# Uterine fluid metabolites on the day of metritis diagnosis in Holstein cows versus matched healthy cows

Cows with metritis were sampled by uterine saline lavage on the day of diagnosis, 3, 7 or 10 days after calving. Healthy cows sampled on the same day after calving served as controls. Metritis is a postpartum uterine infection marked by fetid discharge, driven by overgrowth of anaerobes such as Fusobacterium, Porphyromonas and Bacteroides. Metabolites were measured by untargeted gas chromatography–time-of-flight mass spectrometry.

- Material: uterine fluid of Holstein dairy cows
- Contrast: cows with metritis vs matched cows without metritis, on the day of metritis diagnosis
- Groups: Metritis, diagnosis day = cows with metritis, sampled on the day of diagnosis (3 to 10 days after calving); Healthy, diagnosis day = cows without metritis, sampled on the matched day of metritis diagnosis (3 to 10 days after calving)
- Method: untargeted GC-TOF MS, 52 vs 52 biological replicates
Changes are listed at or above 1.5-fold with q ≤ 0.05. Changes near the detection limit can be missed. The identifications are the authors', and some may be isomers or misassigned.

Of 259 compounds compared, 55 were higher and 56 lower in “Metritis, diagnosis day” than in “Healthy, diagnosis day”.

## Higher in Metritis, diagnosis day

| metabolite | fold change | same direction in |
| --- | --- | --- |
| 3-(4-Hydroxyphenyl)propionic acid | 350x | 47/52 |
| Hydrocinnamic acid | 110x | 47/52 |
| 5-Aminovaleric acid | 42x | 49/52 |
| 4-Hydroxyphenylacetic acid | 40x | 48/52 |
| 2-Deoxytetronic acid | 38x | 45/52 |
| Phenylacetic acid | 28x | 49/52 |
| Piperidone | 11x | 47/52 |
| Pipecolic acid | 9.7x | 50/52 |
| Indole-3-acetic acid | 9.2x | 46/52 |
| O-Acetylserine | 8.9x | 49/52 |
| Succinic acid | 7.4x | 48/52 |
| Tyrosol | 5.7x | 50/52 |
| Isoleucyl-isoleucine | 5.5x | 49/52 |
| Guanine | 4.8x | 49/52 |
| Spermidine | 4.4x | 47/52 |
| 2,6-Diaminopimelic acid | 4.2x | 50/52 |
| Indole-3-propionic acid | 4.1x | 42/52 |
| Xylose | 3.7x | 47/52 |
| Urocanic acid | 3.6x | 49/52 |
| Lyxose | 3.3x | 46/52 |
| Norvaline | 2.9x | 37/52 |
| Aconitic acid | 2.8x | 46/52 |
| Indole-3-lactic acid | 2.8x | 47/52 |
| Pantothenic acid | 2.8x | 47/52 |
| Shikimic acid | 2.7x | 47/52 |
| Glycolic acid | 2.7x | 47/52 |
| Guanosine | 2.6x | 37/52 |
| Deoxyguanosine | 2.6x | 38/52 |
| Putrescine | 2.6x | 44/52 |
| N-Acetylaspartic acid | 2.6x | 48/52 |
| Serotonin | 2.6x | 46/52 |
| 2-Aminobutyric acid | 2.5x | 48/52 |
| Adenosine | 2.5x | 47/52 |
| Glutaric acid | 2.4x | 45/52 |
| Phosphoserine | 2.3x | 44/52 |
| Phytanic acid | 2.3x | 48/52 |
| Hypoxanthine | 2.2x | 39/52 |
| Nicotinic acid | 2.2x | 49/52 |
| Mannose 6-phosphate | 2.2x | 42/52 |
| Ethanol phosphate | 2.2x | 43/52 |
| N-Acetylgalactosamine | 2.1x | 40/52 |
| Xanthosine | 2.1x | 44/52 |
| 5-Methoxytryptamine | 2x | 47/52 |
| Lysine | 2x | 46/52 |
| Isopentadecanoic acid | 2x | 46/52 |
| Gly-Pro | 2x | 40/52 |
| Glycerol 3-phosphate | 1.9x | 46/52 |
| Ala-Ala | 1.8x | 40/52 |
| Glycerol 3-galactoside | 1.8x | 38/52 |
| Tryptophan | 1.7x | 45/52 |
| N-Carbamoylaspartic acid | 1.7x | 47/52 |
| Lactobionic acid | 1.7x | 38/52 |
| Deoxycholic acid | 1.6x | 38/52 |
| Benzoic acid | 1.5x | 39/52 |
| Malonic acid | 1.5x | 41/52 |

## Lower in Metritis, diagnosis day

| name | fold change | same direction in |
| --- | --- | --- |
| Taurine | 9.1x | 41/52 |
| Uric acid | 8.5x | 51/52 |
| Nicotinamide | 8.1x | 51/52 |
| Arachidonic acid | 7.1x | 49/52 |
| myo-Inositol | 7.1x | 51/52 |
| Lactic acid | 6x | 47/52 |
| Erythritol | 5.3x | 47/52 |
| Citric acid | 5.1x | 49/52 |
| Cysteine | 4.8x | 50/52 |
| Xylitol | 4.5x | 48/52 |
| Glucose | 4.2x | 45/52 |
| Creatinine | 4x | 47/52 |
| Cellobiose | 3.6x | 46/52 |
| trans-4-Hydroxyproline | 3.5x | 47/52 |
| Lactose | 3.5x | 47/52 |
| Fructose | 3.5x | 49/52 |
| 2-Hydroxyhexanoic acid | 3.4x | 40/52 |
| Undecanoic acid | 3.2x | 39/52 |
| Proline | 3x | 39/52 |
| Isocitric acid | 2.9x | 45/52 |
| Lactamide | 2.9x | 46/52 |
| Aminomalonic acid | 2.9x | 49/52 |
| Ribose 5-phosphate | 2.8x | 49/52 |
| Gluconic acid | 2.7x | 51/52 |
| Xylulose | 2.7x | 45/52 |
| Linoleic acid | 2.7x | 49/52 |
| Ciliatine | 2.6x | 51/52 |
| Isothreonic acid | 2.6x | 43/52 |
| Fructose 6-phosphate | 2.6x | 42/52 |
| UDP-N-acetylglucosamine | 2.5x | 50/52 |
| 2-Hydroxybutyric acid | 2.5x | 46/52 |
| Cytidine | 2.5x | 49/52 |
| Phenaceturic acid | 2.3x | 40/52 |
| Glycine | 2.2x | 47/52 |
| Cystine | 2.2x | 50/52 |
| Guanidoacetic acid | 2.2x | 44/52 |
| alpha-Tocopherol | 2.1x | 42/52 |
| Docosahexaenoic acid | 2.1x | 42/52 |
| Hippuric acid | 2.1x | 44/52 |
| Sorbitol | 2x | 43/52 |
| Pyroglutamic acid | 1.9x | 47/52 |
| Ethanolamine | 1.9x | 41/52 |
| Trehalose | 1.9x | 40/52 |
| Glyceric acid | 1.9x | 47/52 |
| Catechol | 1.8x | 41/52 |
| Glycerol | 1.8x | 47/52 |
| Pentitol | 1.8x | 45/52 |
| 3-Hydroxybutyric acid | 1.7x | 40/52 |
| Maltotriose | 1.7x | 38/52 |
| Ribose | 1.6x | 37/52 |
| beta-Sitosterol | 1.6x | 46/52 |
| Threonic acid | 1.6x | 46/52 |
| Pyruvic acid | 1.6x | 40/52 |
| Glucaric acid | 1.6x | 42/52 |
| 2-Aminoadipic acid | 1.6x | 48/52 |
| Glucose 1-phosphate | 1.5x | 42/52 |

The largest increases are microbial fermentation products of aromatic amino acids, such as 3-(4-hydroxyphenyl)propionic, hydrocinnamic, phenylacetic and 4-hydroxyphenylacetic acids, and of lysine, such as 5-aminovaleric acid, pipecolic acid and piperidone. Diaminopimelic acid, a bacterial cell-wall component, also rises. Several sugars (glucose, fructose, lactose, cellobiose), lactate, citrate, taurine and nicotinamide fall, which is consistent with bacterial consumption of substrates in the infected uterus.